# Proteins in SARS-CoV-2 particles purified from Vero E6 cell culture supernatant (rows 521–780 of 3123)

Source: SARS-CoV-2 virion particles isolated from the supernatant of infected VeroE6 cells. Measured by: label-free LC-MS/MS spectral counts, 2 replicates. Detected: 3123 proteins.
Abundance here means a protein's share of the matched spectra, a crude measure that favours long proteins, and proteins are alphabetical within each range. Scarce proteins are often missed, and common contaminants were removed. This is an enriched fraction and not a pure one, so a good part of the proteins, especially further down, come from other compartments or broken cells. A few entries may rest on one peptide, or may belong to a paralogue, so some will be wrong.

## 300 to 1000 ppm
id	protein
XP_007960162.1	PREDICTED serine\threonine-protein phosphatase 2A 55 kDa regulatory subunit B alpha isoform
XP_007960434.1	PREDICTED nucleolar protein 56 isoform X1
XP_007961888.1	PREDICTED LOW QUALITY PROTEIN SCAN domain-containing protein 1
XP_007962250.1	PREDICTED 60S ribosomal protein L10-like
XP_007963585.1	PREDICTED obg-like ATPase 1 isoform X2
XP_007964258.1	PREDICTED isocitrate dehydrogenase
XP_007964992.1	PREDICTED coxsackievirus and adenovirus receptor
XP_007966331.1	PREDICTED copine-8
XP_007968225.1	PREDICTED macrophage-capping protein
XP_007968629.1	PREDICTED neutral amino acid transporter A
XP_007970046.1	PREDICTED uncharacterized protein LOC103221111
XP_007970085.1	PREDICTED eukaryotic translation initiation factor 4 gamma 1 isoform X1
XP_007970921.1	PREDICTED lactoylglutathione lyase
XP_007972380.1	PREDICTED dipeptidyl peptidase 3
XP_007972678.1	PREDICTED ubiquitin carboxyl-terminal hydrolase 14 isoform X1
XP_007973909.1	PREDICTED histone H1.0
XP_007976496.1	PREDICTED cystathionine gamma-lyase isoform X1
XP_007978458.1	PREDICTED aflatoxin B1 aldehyde reductase member 2 isoform X1
XP_007978635.1	PREDICTED EF-hand domain-containing protein D2
XP_007979667.1	PREDICTED drebrin-like protein isoform X1
XP_007979717.1	PREDICTED proteasome subunit alpha type-2
XP_007980871.1	PREDICTED F-actin-capping protein subunit alpha-2
XP_007982345.1	PREDICTED cAMP-dependent protein kinase type II-alpha regulatory subunit isoform X1
XP_007982930.1	PREDICTED ADP-ribosylation factor 4 isoform X1
XP_007983676.1	PREDICTED DNA replication licensing factor MCM2 isoform X1
XP_007984863.1	PREDICTED uncharacterized protein LOC103228971 isoform X1
XP_007984878.1	PREDICTED 40S ribosomal protein S15a isoform X3
XP_007988921.1	PREDICTED heterogeneous nuclear ribonucleoproteins C1\C2 isoform X1
XP_007990259.1	PREDICTED 40S ribosomal protein S4, X isoform
XP_007991753.1	PREDICTED transaldolase
XP_007992493.1	PREDICTED large neutral amino acids transporter small subunit 1 isoform X1
XP_007992745.1	PREDICTED basigin isoform X1
XP_007993172.1	PREDICTED far upstream element-binding protein 2 isoform X1
XP_007993302.1	PREDICTED ELAV-like protein 1
XP_007993618.1	PREDICTED peroxiredoxin-2
XP_007993643.1	PREDICTED calreticulin
XP_007994449.1	PREDICTED SUMO-activating enzyme subunit 2 isoform X1
XP_007994872.1	PREDICTED 26S proteasome non-ATPase regulatory subunit 8
XP_007996763.1	PREDICTED transmembrane protease serine 11A
XP_007997180.1	PREDICTED annexin A3
XP_007997616.1	PREDICTED LOW QUALITY PROTEIN 3-hydroxybutyrate dehydrogenase type 2
XP_007998156.1	PREDICTED rho GTPase-activating protein 1 isoform X1
XP_007999597.1	PREDICTED eukaryotic translation initiation factor 3 subunit H
XP_008002589.1	PREDICTED ADP-ribosylation factor-like protein 1
XP_008002666.1	PREDICTED thioredoxin reductase 1, cytoplasmic isoform X1
XP_008003977.1	PREDICTED surfeit locus protein 4
XP_008005920.1	PREDICTED acetyl-CoA acetyltransferase, cytosolic
XP_008010483.1	PREDICTED integrin beta-3 isoform X1
XP_008010765.1	PREDICTED proteasome activator complex subunit 3 isoform X1
XP_008011095.1	PREDICTED proteasome subunit beta type-3
XP_008011581.1	PREDICTED tubulin-specific chaperone D isoform X1
XP_008016039.1	PREDICTED ADP-ribosyl cyclase 2
XP_008016669.1	PREDICTED plasminogen activator inhibitor 1 isoform X1
XP_008016715.1	PREDICTED guanine nucleotide-binding protein G(I)\G(S)\G(T) subunit beta-2
XP_008017132.1	PREDICTED proliferating cell nuclear antigen
XP_008018003.1	PREDICTED histone H3
XP_008018608.1	PREDICTED phosphatidylinositol-binding clathrin assembly protein isoform X1

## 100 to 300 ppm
gene_or_accession	protein	matched_species
APOE	Apolipoprotein E	Chlorocebus sabaeus
XP_007958699.1	PREDICTED leucine-rich repeat transmembrane protein FLRT3	Chlorocebus sabaeus
XP_007958989.1	PREDICTED 60S ribosomal protein L23-like	Chlorocebus sabaeus
XP_007959128.1	PREDICTED gamma-tubulin complex component 3 isoform X1	Chlorocebus sabaeus
XP_007959448.1	PREDICTED histone H3.3 type 2-like	Chlorocebus sabaeus
XP_007959493.1	PREDICTED activated RNA polymerase II transcriptional coactivator p15	Chlorocebus sabaeus
XP_007959787.1	PREDICTED 5'-3' exoribonuclease 2 isoform X1	Chlorocebus sabaeus
XP_007961250.1	PREDICTED annexin A7 isoform X1	Chlorocebus sabaeus
XP_007961340.1	PREDICTED eukaryotic translation initiation factor 6	Chlorocebus sabaeus
XP_007961370.1	PREDICTED GTP-binding protein SAR1a	Chlorocebus sabaeus
XP_007961752.1	PREDICTED insulin-degrading enzyme isoform X1	Chlorocebus sabaeus
XP_007962436.1	PREDICTED thioredoxin-dependent peroxide reductase, mitochondrial	Chlorocebus sabaeus
XP_007962942.1	PREDICTED ATP-dependent RNA helicase DDX18	Chlorocebus sabaeus
XP_007963107.1	PREDICTED zinc finger E-box-binding homeobox 2 isoform X1	Chlorocebus sabaeus
XP_007963342.1	PREDICTED dipeptidyl peptidase 4 isoform X1	Chlorocebus sabaeus
XP_007963631.1	PREDICTED heterogeneous nuclear ribonucleoprotein A3	Chlorocebus sabaeus
XP_007964160.1	PREDICTED elongation factor 1-beta	Chlorocebus sabaeus
XP_007964263.1	PREDICTED coronin-1B	Chlorocebus sabaeus
XP_007964437.1	PREDICTED actin-related protein 2\3 complex subunit 2 isoform X1	Chlorocebus sabaeus
XP_007964632.1	PREDICTED phenylalanine--tRNA ligase beta subunit	Chlorocebus sabaeus
XP_007965517.1	PREDICTED CD9 antigen	Chlorocebus sabaeus
XP_007965538.1	PREDICTED chromodomain-helicase-DNA-binding protein 4 isoform X1	Chlorocebus sabaeus
XP_007966396.1	PREDICTED gelsolin isoform X1	Chlorocebus sabaeus
XP_007966423.1	PREDICTED 26S proteasome non-ATPase regulatory subunit 5 isoform X1	Chlorocebus sabaeus
XP_007966729.1	PREDICTED structural maintenance of chromosomes protein 2 isoform X1	Chlorocebus sabaeus
XP_007967567.1	PREDICTED splicing factor U2AF 35 kDa subunit isoform X1	Chlorocebus sabaeus
XP_007969027.1	PREDICTED sodium\calcium exchanger 1 isoform X1	Chlorocebus sabaeus
XP_007969081.1	PREDICTED serine\arginine-rich splicing factor 7 isoform X1	Chlorocebus sabaeus
XP_007970353.1	PREDICTED integrin alpha-2 isoform X1	Chlorocebus sabaeus
XP_007970458.1	PREDICTED DNA replication licensing factor MCM3 isoform X1	Chlorocebus sabaeus
XP_007970634.1	PREDICTED exportin-5 isoform X1	Chlorocebus sabaeus
XP_007971435.1	PREDICTED ATP-binding cassette sub-family F member 1 isoform X2	Chlorocebus sabaeus
XP_007971681.1	PREDICTED histone H1.2	Chlorocebus sabaeus
XP_007971718.1	PREDICTED leucine-rich repeat-containing protein 16A isoform X1	Chlorocebus sabaeus
XP_007971934.1	PREDICTED eukaryotic translation elongation factor 1 epsilon-1 isoform X1	Chlorocebus sabaeus
XP_007972041.1	PREDICTED leukocyte elastase inhibitor isoform X1	Chlorocebus sabaeus
XP_007972999.1	PREDICTED V-type proton ATPase subunit E 1	Chlorocebus sabaeus
XP_007973110.1	PREDICTED ubiquitin-conjugating enzyme E2 L3 isoform X1	Chlorocebus sabaeus
XP_007973162.1	PREDICTED transportin-1 isoform X1	Chlorocebus sabaeus
XP_007973705.1	PREDICTED developmentally-regulated GTP-binding protein 1	Chlorocebus sabaeus
XP_007973973.1	PREDICTED GTP-binding protein 1 isoform X1	Chlorocebus sabaeus
XP_007974093.1	PREDICTED ran GTPase-activating protein 1 isoform X1	Chlorocebus sabaeus
XP_007974311.1	PREDICTED AP-3 complex subunit beta-1 isoform X1	Chlorocebus sabaeus
XP_007974524.1	PREDICTED NADH-cytochrome b5 reductase 3	Chlorocebus sabaeus
XP_007974543.1	PREDICTED UDP-N-acetylhexosamine pyrophosphorylase isoform X1	Chlorocebus sabaeus
XP_007975196.1	PREDICTED tropomyosin alpha-3 chain isoform X8	Chlorocebus sabaeus
XP_007975337.1	PREDICTED protein S100-A11	Chlorocebus sabaeus
XP_007975393.1	PREDICTED proteasome subunit beta type-4	Chlorocebus sabaeus
XP_007975659.1	PREDICTED GTPase NRas	Chlorocebus sabaeus
XP_007976019.1	PREDICTED RNA 3'-terminal phosphate cyclase isoform X1	Chlorocebus sabaeus
XP_007977028.1	PREDICTED UMP-CMP kinase	Chlorocebus sabaeus
XP_007977137.1	PREDICTED nuclear autoantigenic sperm protein isoform X1	Chlorocebus sabaeus
XP_007977435.1	PREDICTED leucyl-cystinyl aminopeptidase	Chlorocebus sabaeus
XP_007977630.1	PREDICTED proteasome subunit beta type-2 isoform X1	Chlorocebus sabaeus
XP_007977731.1	PREDICTED tyrosine--tRNA ligase, cytoplasmic	Chlorocebus sabaeus
XP_007977747.1	PREDICTED histone-binding protein RBBP4 isoform X1	Chlorocebus sabaeus
XP_007977845.1	PREDICTED peflin isoform X1	Chlorocebus sabaeus
XP_007977951.1	PREDICTED protein ITFG3	Chlorocebus sabaeus
XP_007978048.1	PREDICTED nuclear migration protein nudC isoform X1	Chlorocebus sabaeus
XP_007978395.1	PREDICTED dolichyl-diphosphooligosaccharide--protein glycosyltransferase 48 kDa subunit isoform X1	Chlorocebus sabaeus
XP_007978446.1	PREDICTED F-actin-capping protein subunit beta isoform X1	Chlorocebus sabaeus
XP_007978503.1	PREDICTED protein RCC2	Chlorocebus sabaeus
XP_007978570.1	PREDICTED ephrin type-A receptor 2 isoform X1	Chlorocebus sabaeus
XP_007979034.1	PREDICTED leucine-rich repeat-containing protein 47	Chlorocebus sabaeus
XP_007979327.1	PREDICTED LOW QUALITY PROTEIN serine--tRNA ligase, cytoplasmic	Chlorocebus sabaeus
XP_007979382.1	PREDICTED heterogeneous nuclear ribonucleoprotein R	Chlorocebus sabaeus
XP_007980706.1	PREDICTED synaptophysin-like protein 1	Chlorocebus sabaeus
XP_007981063.1	PREDICTED transportin-3 isoform X1	Chlorocebus sabaeus
XP_007981169.1	PREDICTED aldo-keto reductase family 1 member B10 isoform X2	Chlorocebus sabaeus
XP_007981281.1	PREDICTED zinc finger CCCH-type antiviral protein 1 isoform X1	Chlorocebus sabaeus
XP_007981673.1	PREDICTED anion exchange protein 2 isoform X1	Chlorocebus sabaeus
XP_007981723.1	PREDICTED GTP-binding protein Rheb isoform X1	Chlorocebus sabaeus
XP_007981903.1	PREDICTED zinc finger CCCH-type antiviral protein 1-like	Chlorocebus sabaeus
XP_007981931.1	PREDICTED 60S ribosomal protein L14 isoform X1	Chlorocebus sabaeus
XP_007982263.1	PREDICTED microtubule-associated protein 4 isoform X1	Chlorocebus sabaeus
XP_007982436.1	PREDICTED acylamino-acid-releasing enzyme	Chlorocebus sabaeus
XP_007982741.1	PREDICTED inter-alpha-trypsin inhibitor heavy chain H1 isoform X1	Chlorocebus sabaeus
XP_007982744.1	PREDICTED inter-alpha-trypsin inhibitor heavy chain H3 isoform X1	Chlorocebus sabaeus
XP_007983351.1	PREDICTED actin-related protein 2\3 complex subunit 4 isoform X1	Chlorocebus sabaeus
XP_007983500.1	PREDICTED ubiquitin carboxyl-terminal hydrolase 7 isoform X1	Chlorocebus sabaeus
XP_007983588.1	PREDICTED histone H1x	Chlorocebus sabaeus
XP_007984173.1	PREDICTED eukaryotic peptide chain release factor GTP-binding subunit ERF3A isoform X1	Chlorocebus sabaeus
XP_007984481.1	PREDICTED proteasome activator complex subunit 1	Chlorocebus sabaeus
XP_007984652.1	PREDICTED cofilin-2 isoform X1	Chlorocebus sabaeus
XP_007985003.1	PREDICTED proteasome subunit alpha type-3	Chlorocebus sabaeus
XP_007985129.1	PREDICTED nesprin-2 isoform X1	Chlorocebus sabaeus
XP_007985761.1	PREDICTED 26S protease regulatory subunit 4	Chlorocebus sabaeus
XP_007986031.1	PREDICTED tryptophan--tRNA ligase, cytoplasmic isoform X1	Chlorocebus sabaeus
XP_007986130.1	PREDICTED eukaryotic translation initiation factor 5 isoform X1	Chlorocebus sabaeus
XP_007986275.1	PREDICTED uncharacterized protein LOC103229864	Chlorocebus sabaeus
XP_007986539.1	PREDICTED calpain-2 catalytic subunit isoform X1	Chlorocebus sabaeus
XP_007987145.1	PREDICTED aminopeptidase B	Chlorocebus sabaeus
XP_007987155.1	PREDICTED importin-9 isoform X1	Chlorocebus sabaeus
XP_007987306.1	PREDICTED 60 kDa SS-A\Ro ribonucleoprotein	Chlorocebus sabaeus
XP_007987391.1	PREDICTED protein Niban	Chlorocebus sabaeus
XP_007987682.1	PREDICTED SUN domain-containing ossification factor isoform X1	Chlorocebus sabaeus
XP_007988844.1	PREDICTED DNA-(apurinic or apyrimidinic site) lyase	Chlorocebus sabaeus
XP_007988979.1	PREDICTED protein arginine N-methyltransferase 5 isoform X1	Chlorocebus sabaeus
XP_007989223.1	PREDICTED ribose-phosphate pyrophosphokinase 2 isoform X1	Chlorocebus sabaeus
XP_007989304.1	PREDICTED angiotensin-converting enzyme 2	Chlorocebus sabaeus
XP_007989502.1	PREDICTED eukaryotic translation initiation factor 2 subunit 3	Chlorocebus sabaeus
XP_007989626.1	PREDICTED probable ubiquitin carboxyl-terminal hydrolase FAF-X isoform X1	Chlorocebus sabaeus
XP_007989973.1	PREDICTED E3 ubiquitin-protein ligase HUWE1 isoform X1	Chlorocebus sabaeus
XP_007991019.1	PREDICTED RNA-binding motif protein, X chromosome isoform X1	Chlorocebus sabaeus
XP_007991605.1	PREDICTED copine-2 isoform X1	Chlorocebus sabaeus
XP_007991622.1	PREDICTED splicing factor 1 isoform X1	Chlorocebus sabaeus
XP_007991688.1	PREDICTED casein kinase II subunit alpha' isoform X1	Chlorocebus sabaeus
XP_007991840.1	PREDICTED alanine--tRNA ligase, cytoplasmic	Chlorocebus sabaeus
XP_007991938.1	PREDICTED AP-1 complex subunit gamma-1 isoform X1	Chlorocebus sabaeus
XP_007992251.1	PREDICTED 1-phosphatidylinositol 4,5-bisphosphate phosphodiesterase beta-3	Chlorocebus sabaeus
XP_007992306.1	PREDICTED lysine--tRNA ligase isoform X1	Chlorocebus sabaeus
XP_007992591.1	PREDICTED ubiquitin thioesterase OTUB1	Chlorocebus sabaeus
XP_007992780.1	PREDICTED cold-inducible RNA-binding protein isoform X2	Chlorocebus sabaeus
XP_007992974.1	PREDICTED SWI\SNF-related matrix-associated actin-dependent regulator of chromatin subfamily E member 1-related	Chlorocebus sabaeus
XP_007993124.1	PREDICTED 60S ribosomal protein L36	Chlorocebus sabaeus
XP_007993125.1	PREDICTED lon protease homolog, mitochondrial isoform X1	Chlorocebus sabaeus
XP_007993308.1	PREDICTED 40S ribosomal protein S28	Chlorocebus sabaeus
XP_007993338.1	PREDICTED LOW QUALITY PROTEIN mucin-16	Chlorocebus sabaeus
XP_007993418.1	PREDICTED hsp90 co-chaperone Cdc37	Chlorocebus sabaeus
XP_007993817.1	PREDICTED isoaspartyl peptidase\L-asparaginase	Chlorocebus sabaeus
XP_007993996.1	PREDICTED inositol-3-phosphate synthase 1	Chlorocebus sabaeus
XP_007994433.1	PREDICTED xaa-Pro dipeptidase	Chlorocebus sabaeus
XP_007995176.1	PREDICTED platelet-activating factor acetylhydrolase IB subunit gamma	Chlorocebus sabaeus
XP_007995766.1	PREDICTED ras-related protein R-Ras	Chlorocebus sabaeus
XP_007996635.1	PREDICTED 40S ribosomal protein S5	Chlorocebus sabaeus
XP_007996938.1	PREDICTED signal recognition particle subunit SRP72	Chlorocebus sabaeus
XP_007997666.1	PREDICTED hydroxyacyl-coenzyme A dehydrogenase, mitochondrial	Chlorocebus sabaeus
XP_007998018.1	PREDICTED N-alpha-acetyltransferase 15, NatA auxiliary subunit isoform X1	Chlorocebus sabaeus
XP_007998075.1	PREDICTED SWI\SNF-related matrix-associated actin-dependent regulator of chromatin subfamily A member 5 isoform X1	Chlorocebus sabaeus
XP_007998709.1	PREDICTED LOW QUALITY PROTEIN heat shock protein HSP 90-alpha-like	Chlorocebus sabaeus
XP_007998821.1	PREDICTED V-type proton ATPase subunit H isoform X1	Chlorocebus sabaeus
XP_007998872.1	PREDICTED 40S ribosomal protein S20	Chlorocebus sabaeus
XP_007999643.1	PREDICTED beta-1-syntrophin	Chlorocebus sabaeus
XP_007999969.1	PREDICTED nicotinate phosphoribosyltransferase isoform X1	Chlorocebus sabaeus
XP_008000016.1	PREDICTED poly(U)-binding-splicing factor PUF60 isoform X1	Chlorocebus sabaeus
XP_008000025.1	PREDICTED protein scribble homolog isoform X1	Chlorocebus sabaeus
XP_008000410.1	PREDICTED inter-alpha-trypsin inhibitor heavy chain H2	Chlorocebus sabaeus
XP_008000568.1	PREDICTED phosphotriesterase-related protein isoform X1	Chlorocebus sabaeus
XP_008000591.1	PREDICTED caprin-1	Chlorocebus sabaeus
XP_008000769.1	PREDICTED abl interactor 1 isoform X1	Chlorocebus sabaeus
XP_008001321.1	PREDICTED tubulin alpha-1C chain	Chlorocebus sabaeus
XP_008001627.1	PREDICTED poly(rC)-binding protein 2 isoform X1	Chlorocebus sabaeus
XP_008001972.1	PREDICTED methionine--tRNA ligase, cytoplasmic	Chlorocebus sabaeus
XP_008001986.1	PREDICTED dynactin subunit 2 isoform X1	Chlorocebus sabaeus
XP_008002225.1	PREDICTED ras-related protein Rab-21	Chlorocebus sabaeus
XP_008002305.1	PREDICTED protein phosphatase 1 regulatory subunit 12A isoform X1	Chlorocebus sabaeus
XP_008002532.1	PREDICTED phosphate carrier protein, mitochondrial	Chlorocebus sabaeus
XP_008002986.1	PREDICTED 2'-5'-oligoadenylate synthase 3	Chlorocebus sabaeus
XP_008003587.1	PREDICTED actin-related protein 2\3 complex subunit 3	Chlorocebus sabaeus
XP_008003848.1	PREDICTED sulfhydryl oxidase 2	Chlorocebus sabaeus
XP_008004460.1	PREDICTED 60S ribosomal protein L35	Chlorocebus sabaeus
XP_008004867.1	PREDICTED protein-L-isoaspartate(D-aspartate) O-methyltransferase isoform X1	Chlorocebus sabaeus
XP_008005472.1	PREDICTED LOW QUALITY PROTEIN histone deacetylase 2	Chlorocebus sabaeus
XP_008006855.1	PREDICTED ras-related protein Rap-2b	Chlorocebus sabaeus
XP_008007452.1	PREDICTED ras-related protein Rab-5A	Chlorocebus sabaeus
XP_008007709.1	PREDICTED claudin-1	Chlorocebus sabaeus
XP_008007920.1	PREDICTED coatomer subunit beta'	Chlorocebus sabaeus
XP_008008025.1	PREDICTED clustered mitochondria protein homolog isoform X1	Chlorocebus sabaeus
XP_008008737.1	PREDICTED developmentally-regulated GTP-binding protein 2	Chlorocebus sabaeus
XP_008008773.1	PREDICTED serine hydroxymethyltransferase, cytosolic isoform X1	Chlorocebus sabaeus
XP_008008883.1	PREDICTED replication protein A 70 kDa DNA-binding subunit	Chlorocebus sabaeus
XP_008009148.1	PREDICTED neurofibromin isoform X1	Chlorocebus sabaeus
XP_008009528.1	PREDICTED serine\arginine-rich splicing factor 1	Chlorocebus sabaeus
XP_008009786.1	PREDICTED septin-9 isoform X5	Chlorocebus sabaeus
XP_008009856.1	PREDICTED phosphoribosyl pyrophosphate synthase-associated protein 1 isoform X1	Chlorocebus sabaeus
XP_008009886.1	PREDICTED signal recognition particle subunit SRP68 isoform X1	Chlorocebus sabaeus
XP_008009919.1	PREDICTED histone H3.3	Chlorocebus sabaeus
XP_008010042.1	PREDICTED Na(+)\H(+) exchange regulatory cofactor NHE-RF1 isoform X1	Chlorocebus sabaeus
XP_008010094.1	PREDICTED 60S ribosomal protein L38 isoform X1	Chlorocebus sabaeus
XP_008010166.1	PREDICTED proteasome subunit alpha type-7	Chlorocebus sabaeus
XP_008010178.1	PREDICTED cAMP-dependent protein kinase type I-alpha regulatory subunit	Chlorocebus sabaeus
XP_008010230.1	PREDICTED protein kinase C alpha type isoform X1	Chlorocebus sabaeus
XP_008010259.1	PREDICTED guanine nucleotide-binding protein subunit alpha-13 isoform X1	Chlorocebus sabaeus
XP_008010743.1	PREDICTED 60S ribosomal protein L27	Chlorocebus sabaeus
XP_008010781.1	PREDICTED vacuolar protein-sorting-associated protein 25	Chlorocebus sabaeus
XP_008010883.1	PREDICTED tubulin beta-1 chain isoform X1	Chlorocebus sabaeus
XP_008010894.1	PREDICTED keratin, type I cytoskeletal 14	Chlorocebus sabaeus
XP_008011087.1	PREDICTED LIM and SH3 domain protein 1 isoform X1	Chlorocebus sabaeus
XP_008011313.1	PREDICTED galectin-3-binding protein	Chlorocebus sabaeus
XP_008011470.1	PREDICTED rho GDP-dissociation inhibitor 1 isoform X2	Chlorocebus sabaeus
XP_008011476.1	PREDICTED THO complex subunit 4	Chlorocebus sabaeus
XP_008011669.1	PREDICTED CD109 antigen isoform X1	Chlorocebus sabaeus
XP_008011960.1	PREDICTED cytosolic non-specific dipeptidase	Chlorocebus sabaeus
XP_008012157.1	PREDICTED nuclear factor of activated T-cells, cytoplasmic 2 isoform X1	Chlorocebus sabaeus
XP_008012430.1	PREDICTED synphilin-1 isoform X1	Chlorocebus sabaeus
XP_008012609.1	PREDICTED voltage-dependent anion-selective channel protein 1 isoform X2	Chlorocebus sabaeus
XP_008012754.1	PREDICTED eukaryotic peptide chain release factor subunit 1	Chlorocebus sabaeus
XP_008012928.1	PREDICTED protein diaphanous homolog 1 isoform X1	Chlorocebus sabaeus
XP_008012973.1	PREDICTED glucosamine-6-phosphate isomerase 1	Chlorocebus sabaeus
XP_008013534.1	PREDICTED sideroflexin-1 isoform X1	Chlorocebus sabaeus
XP_008013956.1	PREDICTED electron transfer flavoprotein subunit alpha, mitochondrial isoform X1	Chlorocebus sabaeus
XP_008015119.1	PREDICTED EH domain-containing protein 4	Chlorocebus sabaeus
XP_008015412.1	PREDICTED tight junction protein ZO-1 isoform X1	Chlorocebus sabaeus
XP_008015999.1	PREDICTED dihydropteridine reductase	Chlorocebus sabaeus
XP_008016220.1	PREDICTED dolichyl-diphosphooligosaccharide--protein glycosyltransferase subunit 2 isoform X1	Chlorocebus sabaeus
XP_008016778.1	PREDICTED DNA replication licensing factor MCM7 isoform X1	Chlorocebus sabaeus
XP_008016921.1	PREDICTED ras-related C3 botulinum toxin substrate 1 isoform X1	Chlorocebus sabaeus
XP_008017958.1	PREDICTED actin, cytoplasmic 1-like isoform X1	Chlorocebus sabaeus
XP_008018301.1	PREDICTED ras-related protein Rab-6A isoform X1	Chlorocebus sabaeus
XP_008019178.1	PREDICTED platelet-activating factor acetylhydrolase IB subunit beta isoform X1	Chlorocebus sabaeus
XP_008019320.1	PREDICTED 40S ribosomal protein S25	Chlorocebus sabaeus
XP_008019752.1	PREDICTED glutathione synthetase	Chlorocebus sabaeus
YP_009724391.1	ORF3a protein	Severe acute respiratory syndrome coronavirus 2